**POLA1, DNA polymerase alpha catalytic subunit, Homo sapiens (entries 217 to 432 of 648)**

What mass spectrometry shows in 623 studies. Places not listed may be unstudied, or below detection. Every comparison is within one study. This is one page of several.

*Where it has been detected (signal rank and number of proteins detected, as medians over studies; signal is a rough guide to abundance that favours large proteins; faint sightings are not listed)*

• colorectal tumor	#2800 of 8000 (2 studies, 2800 to 2900)
• neural stem cells	#2900 of 8400 (2 studies, 2800 to 3000)
• fibroblasts (Homo sapiens with Human betaherpesvirus 5)	#2600 of 6900 (1 study)
• JeKo-1 cells	#2400 of 5500 (1 study)
• SKOV3-IP1 cells	#2500 of 6300 (1 study)
• Merkel cell carcinoma xenograft tumor (Homo sapiens with Mus musculus)	#3300 of 11000 (1 study)
• MelJuSo cells	#2300 of 5000 (2 studies, 1600 to 3000)
• SK-N-BE(2) cells	#2600 of 6600 (2 studies, 1900 to 3300)
• cultured cancer cells	#2900 of 8300 (1 study)
• HFF-1 cells (Homo sapiens with Human betaherpesvirus 5)	#2300 of 5100 (1 study)
• MM6 cells	#2500 of 5900 (1 study)
• MCF-7 cells	#2600 of 6700 (16 studies, middle half 1800 to 3000)
• low-grade serous ovarian cancer cells	#1900 of 3400 (1 study)
• 22Rv1 cells	#2300 of 5200 (5 studies, 1700 to 3300)
• WM239A cells	#2700 of 7200 (1 study)
• 92-1 cells	#1800 of 2900 (1 study)
• PC-3 cells	#2800 of 7500 (5 studies, 2600 to 4700)
• NB1 cells	#3000 of 8300 (2 studies, 2500 to 3400)
• HepG2 cells	#2900 of 8200 (9 studies, middle half 2500 to 4500)
• frontal lobe	#1800 of 2900 (1 study)
• CD8+ CAR-T cells	#2600 of 6400 (1 study)
• glioblastoma stem cells	#1900 of 3400 (1 study)
• iPSC-derived cardiomyocyte differentiation culture	#2200 of 4400 (1 study)
• blastocyst	#2500 of 5800 (1 study)
• MNT-1 cells	#2500 of 5800 (2 studies, 2000 to 3100)
• HEL92.1.7 cells	#2500 of 5800 (1 study)
• Flp-In 293 cells	#2900 of 7700 (1 study)
• UT-7 cells	#2500 of 5900 (1 study)
• ES-2 cells	#2300 of 4800 (1 study)
• A431/CCKBR cells	#2000 of 3500 (1 study)
• urothelial cells	#2900 of 7500 (1 study)
• NB4 cells	#2600 of 6000 (1 study)
• hTERT RPE-1 cells	#3000 of 7800 (2 studies, 2200 to 3700)
• cancer-associated fibroblasts	#2700 of 6400 (1 study)
• U251 cells	#2800 of 6600 (2 studies, 2500 to 3100)
• urothelial cells (Homo sapiens with BK polyomavirus)	#2900 of 7500 (1 study)
• SKM-1 cells	#2600 of 6000 (1 study)
• GAMG cells	#2900 of 7000 (2 studies, 2300 to 3400)
• renal proximal tubular epithelial cells	#3000 of 7500 (1 study)
• OVSAHO cells	#2400 of 5000 (1 study)
• AML cells	#2700 of 6200 (2 studies, 1100 to 4300)
• CD34+ hematopoietic stem/progenitor cells	#2900 of 7000 (1 study)
• ECRF24 cells	#2000 of 3300 (1 study)
• HLE-B3 cells	#2300 of 4600 (1 study)
• Caki-1 cells	#2000 of 3400 (1 study)
• SCC61 cells	#2000 of 3300 (1 study)
• cardiac organoids	#2800 of 6600 (1 study)
• OECM-1 cells	#2900 of 6700 (1 study)
• Caco-2 cells	#2900 of 6800 (3 studies, 1800 to 4500)
• HK-2 cells (Homo sapiens with Severe acute respiratory syndrome coronavirus 2)	#2300 of 4300 (1 study)
• SCaBER cells	#2600 of 5400 (1 study)
• Ewing sarcoma cells	#3000 of 7300 (1 study)
• A431 cells	#3200 of 7900 (3 studies, 1500 to 3400)
• trophectoderm-like cells	#3400 of 8600 (1 study)
• BT-20 cells	#3200 of 8100 (1 study)
• A549 cells (Homo sapiens with Severe acute respiratory syndrome coronavirus 2)	#2400 of 4500 (3 studies, 650 to 3300)
• AGS cells	#2600 of 5300 (3 studies, 360 to 3000)
• pancreatic cancer cells	#3000 of 7000 (2 studies, 3000 to 3100)
• pancreatic stellate cells	#2400 of 4200 (1 study)
• HD-MB03 cells	#2400 of 4300 (2 studies, 2000 to 2900)
• prostate cancer cells	#3600 of 9600 (1 study)
• MO3.13 cells	#2100 of 3200 (1 study)
• MDA-MB-231 cells	#2900 of 6200 (17 studies, middle half 2200 to 3700)
• induced neurons	#3300 of 7800 (2 studies, 1800 to 4800)
• OCI-AML3 cells	#2700 of 5200 (2 studies, 2700 to 2800)
• IMR-90 cells	#3200 of 7500 (1 study)
• skin fibroblasts	#2400 of 4100 (3 studies, 1700 to 5900)
• BT-549 cells	#3200 of 7000 (3 studies, 1200 to 4100)
• head and neck squamous cell carcinoma tumor	#3700 of 9200 (1 study)
• pluripotent stem cells	#2900 of 5600 (1 study)
• MKL-1 cells (Homo sapiens with Merkel cell polyomavirus)	#2400 of 3900 (1 study)
• SET-2 cells	#3000 of 5900 (1 study)
• LNCaP cells	#3100 of 6300 (4 studies, 2400 to 4500)
• SK-MEL-2 cells	#3100 of 6600 (1 study)
• iPSC-derived midbrain progenitor cells	#3200 of 6700 (1 study)
• HPAC cells	#3100 of 6100 (1 study)
• H460 cells	#2700 of 4800 (2 studies, 2000 to 3400)
• H1299 cells	#3400 of 7500 (2 studies, 2400 to 4400)
• SK-MEL-147 cells	#3500 of 8000 (1 study)
• activated CD4+ T cells	#2300 of 3400 (1 study)
• HEL cells	#2900 of 5500 (1 study)
• MD55A3 cells	#3500 of 7700 (1 study)
• NCI-H1975 cells	#3500 of 7900 (1 study)
• ChiPS4 cells	#2500 of 3900 (1 study)
• CD4+ T cells	#3500 of 7700 (2 studies, 3400 to 3600)
• VCaP cells	#3400 of 7100 (1 study)
• OPM-2 cells	#3600 of 8100 (1 study)
• RPMI-8226 cells	#3200 of 6200 (2 studies, 2000 to 4400)
• DAOY cells	#3100 of 5900 (2 studies)
• fibroblasts	#3500 of 7300 (3 studies, 1100 to 4000)
• BLM cells	#3600 of 7700 (1 study)
• JHOC-5 cells	#3400 of 6900 (2 studies, 2500 to 4300)
• AC16 cells (Homo sapiens with Severe acute respiratory syndrome coronavirus 2)	#2700 of 4400 (1 study)
• bone marrow plasma cells	#3100 of 5900 (1 study)
• HFFF-TERT fibroblasts (Homo sapiens with human cytomegalovirus)	#3100 of 5800 (1 study)
• OV231 cells	#3500 of 7200 (1 study)
• Huh7 cells (Homo sapiens with SARS coronavirus)	#3400 of 6500 (1 study)
• Caco-2 cells (Homo sapiens with Severe acute respiratory syndrome coronavirus 2)	#3300 of 6300 (2 studies, 2100 to 4600)
• gastric cancer cell lines	#3600 of 7500 (1 study)
• KM12SM cells	#3400 of 6700 (1 study)
• retinal pigment epithelium	#3600 of 7100 (1 study)
• KM12C cells	#3500 of 6800 (1 study)
• HCT-15 cells	#3100 of 5400 (1 study)
• iPSC-derived microglia	#3400 of 6500 (1 study)
• brain endothelial cells	#4000 of 8500 (1 study)
• T47D cells	#3300 of 5700 (4 studies, 1400 to 4100)
• soleus muscle	#3300 of 5800 (1 study)
• N/TERT keratinocytes	#3000 of 4700 (1 study)
• HEK293T cells (Homo sapiens with Severe acute respiratory syndrome coronavirus 2)	#3200 of 5200 (1 study)
• CaOV3 cells	#3200 of 5000 (1 study)
• T2 cells	#3000 of 4700 (1 study)
• keratinocytes	#2900 of 4300 (1 study)
• colon cancer cells	#3500 of 6100 (1 study)
• KMS-34 cells	#3100 of 4700 (1 study)
• BE(2)-C cells	#3900 of 7400 (1 study)
• CD4+ CAR-T cells	#3200 of 5100 (1 study)
• cerebral organoids	#3500 of 6100 (2 studies, 3200 to 3900)
• HMy2.C1R cells	#4000 of 7700 (1 study)
• aortic endothelial cells	#4200 of 8600 (1 study)
• ARPE-19 cells	#4200 of 8300 (1 study)
• DKFZ-BT66 cells	#3500 of 5700 (1 study)
• iPSC-derived neuronal cells	#4000 of 7600 (1 study)
• A375R cells	#3500 of 5600 (1 study)
• MCF10A cells	#3900 of 7300 (4 studies, 1800 to 4700)
• medulloblastoma	#4100 of 7700 (2 studies, 3900 to 4200)
• umbilical vein endothelial cells	#3600 of 6000 (2 studies, 2500 to 4700)
• A549-ACE2 cells (Homo sapiens with Severe acute respiratory syndrome-related coronavirus)	#3500 of 5700 (1 study)
• medulloblastoma tumor	#4300 of 8300 (1 study)
• HUVEC	#4500 of 8900 (2 studies, 4200 to 4700)
• U-87 MG cells	#4200 of 7900 (2 studies, 3400 to 5100)
• HCCLM3 cells	#3700 of 5800 (1 study)
• telencephalic organoids	#3700 of 5900 (1 study)
• placenta barrier model	#4100 of 7000 (1 study)
• iPSC-derived astrocytes (Homo sapiens with JC polyomavirus)	#4300 of 7600 (1 study)
• KURAMOCHI cells	#3500 of 5100 (1 study)
• colorectal cancer organoids	#4000 of 6300 (2 studies, 3900 to 4000)
• mobilized peripheral blood CD34+ cells	#4500 of 8300 (1 study)
• OE33 cells	#3700 of 5500 (1 study)
• iPSC-derived cardiac cells	#4200 of 6800 (1 study)
• LP-1 cells	#4600 of 8100 (1 study)
• mesenchymal stem cells	#4300 of 7200 (2 studies, 4200 to 4400)
• iPSC-derived neural cells	#4700 of 8300 (1 study)
• ME-1 cells	#3900 of 5800 (1 study)
• fibroblasts (Homo sapiens with human cytomegalovirus)	#4200 of 6600 (1 study)
• DKFZ-BT40 cells	#3900 of 5600 (1 study)
• double-positive cells	#4000 of 5800 (1 study)
• patient-derived tumoroids	#4400 of 6600 (1 study)
• A-498 cells	#4600 of 7400 (1 study)
• PEO1 cells	#4300 of 6300 (1 study)
• LPS141 cells	#4400 of 6600 (1 study)
• DU145 cells	#4200 of 6000 (1 study)
• leukemic stem/progenitor cells	#4800 of 7800 (1 study)
• NCI-H2030 cells	#4300 of 6200 (1 study)
• H441 cells	#4900 of 7700 (2 studies, 4700 to 5000)
• Calu-3 cells (Homo sapiens with Severe acute respiratory syndrome coronavirus 2)	#4800 of 7400 (2 studies, 4600 to 4900)
• kidney endothelial cells	#5100 of 8500 (1 study)
• HFFF2 cells (Homo sapiens with Human betaherpesvirus 5)	#4600 of 6800 (1 study)
• Calu-3 cells	#4900 of 7400 (1 study)
• cholangiocytes	#5000 of 7500 (1 study)
• MEG-01 cells	#5000 of 7400 (1 study)
• lung endothelial cells	#5500 of 8500 (1 study)
• lentoid bodies	#5500 of 8700 (1 study)
• kidney tubular epithelial cells	#5800 of 9200 (1 study)
• mammary xenograft tumor (Homo sapiens with Mus musculus)	#5600 of 8100 (1 study)
• cardiac endothelial cells	#5700 of 8400 (1 study)
• liver endothelial cells	#5900 of 8400 (1 study)
• iPSC-derived macrophages	#6200 of 9100 (1 study)

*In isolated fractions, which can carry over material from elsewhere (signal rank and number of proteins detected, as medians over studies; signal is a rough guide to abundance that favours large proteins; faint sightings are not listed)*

• KE-37 cells, centrosomes	#250 of 3000 (1 study)
• HEK293 cells, culture medium	#350 of 2500 (1 study)
• HCT116 cells, nucleoli	#230 of 970 (1 study)
• HEK293 cells, polysome fractions 11-20	#480 of 2300 (1 study)
• fibroblasts, nucleus	#860 of 6600 (1 study)
• fibroblasts, cytosol (Homo sapiens with Murine respirovirus)	#840 of 5900 (1 study)
• HEK293T cells, FUS droplets	#540 of 2400 (1 study)
• fibroblasts, nucleus (Homo sapiens with Murine respirovirus)	#930 of 6600 (1 study)
• Huh7 cells, cytoplasm	#860 of 5700 (1 study)
• HEK293 cells, polysome fractions 9-10	#620 of 2900 (1 study)
• Huh7 cells, nucleus	#760 of 4200 (1 study)
• fibroblasts, cytosol	#920 of 6100 (1 study)
• HEK293 cells, soluble fraction	#960 of 4200 (1 study)
• Jurkat cells, extracellular vesicles	#900 of 3600 (1 study)
• HCT116 cells, nucleus	#990 of 3500 (1 study)
• HEK293T cells, microsomes	#1300 of 6400 (1 study)
• K562 cells, NP-40-soluble fraction	#1300 of 5400 (1 study)
• HEK293 cells, chromatin	#1200 of 4500 (1 study)
• naive pluripotent stem cells, chromatin	#1500 of 5600 (1 study)
• HEK293F cells, nucleus	#1500 of 5100 (1 study)

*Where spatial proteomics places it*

• nucleus	NCI-H1568 cells, NCI-H1975 cells, NCI-H2009 cells, NCI-H727 cells

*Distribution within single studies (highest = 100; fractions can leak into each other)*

• CAL-51 cells 100, SUM149PT cells 92, T47D cells 89, MDA-MB-157 cells 78, down to HCC1419 cells 44
• embryoid bodies 100, induced pluripotent stem cells 93, foreskin fibroblasts 39
• RKO cells 100, induced pluripotent stem cells 94, HT-29 cells 55
• embryonic stem cells 100, embryoid bodies 82, foreskin fibroblasts 47
• embryonic stem cells 100, embryoid bodies 69, foreskin fibroblasts 42
• U-937 cells 100, RS4;11 cells 71, PL-21 cells 70, OCI-AML2 cells 62, down to ME-1 cells 16
• SH-4 cells 100, SK-MEL-1 cells 62, RPMI-7951 cells 47, G-361 cells 27, down to SK-MEL-3 cells 20
• KYSE-270 cells 100, COR-L24 cells 76, SU.86.86 cells 42, TT cells 41
• induced pluripotent stem cells 100, HUVEC 25, iPSC-derived endothelial cells 7
• HEK293T cells 100, Jurkat cells 60, CAL-33 cells 47, SK-N-AS cells 32
• HEK293T cells 100, HCT116 cells 60, RPE1 cells 50, U2OS cells 47
• PLC/PRF/5 cells 100, HLF cells 88, HLE cells 83, Huh7 cells 66, down to HepG2 cells 46
• MIA PaCa-2 cells 100, Panc 10.05 cells 72, PANC-1 cells 72, SW1990 cells 64, down to AsPC-1 cells 10
• K562 cells 100, A549 cells 71, HEK293 cells 63, MCF7 cells 30, down to LNCaP cells 4
• PLC/PRF/5 cells 100, HLF cells 88, HLE cells 83, PH5CH-LTm cells 79, down to HepG2 cells 46
• fractions of HEK293T cells: whole 100, microsomes 57, REEP5-positive ER membrane vesicles 33

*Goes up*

• EBV infection (2 days) vs uninfected — primary B cells isolated from human peripheral blood and cultured — 1.9× (n=3)
• EBV infection (4 days) vs uninfected — primary B cells isolated from human peripheral blood and cultured — 5.8× (n=3)
• EBV infection (7 days) vs uninfected — primary B cells isolated from human peripheral blood and cultured — 4.7× (n=3)
• EBV infection (14 days) vs uninfected — primary B cells isolated from human peripheral blood and cultured — 3.5× (n=3)
• EBV infection (28 days) vs uninfected — primary B cells isolated from human peripheral blood and cultured — 3.5× (n=3)
• PFN1 overexpression vs empty vector — human NCI-H1299 lung adenocarcinoma cells — 1.6× (n=3)
• heat shock vs control — crude chromatin fraction of human HEK293 cells — 2.3× (n=3)
• heat shock followed by recovery vs control — crude chromatin fraction of human HEK293 cells — 1.8× (n=3)
• iPSC 201B7 vs parental dermal fibroblasts — human induced pluripotent stem cells 201B7 vs human dermal fibroblasts HDF1388 in culture — 13× (n=3)
• passage 0 vs day 17 of differentiation — human induced pluripotent stem cells differentiated into keratinocytes in culture — 1.6× (n=5)
• pitavastatin plus GGPP vs pitavastatin alone, in BRAF-inhibitor resistant cells — human K029A melanoma cells — 1.3× (n=3)
• LNCaP prostate cancer cells vs benign RWPE-1 cells, both in MEM — human LNCaP prostate cancer cells vs human RWPE-1 benign prostate epithelial cells — 1.6× (n=3)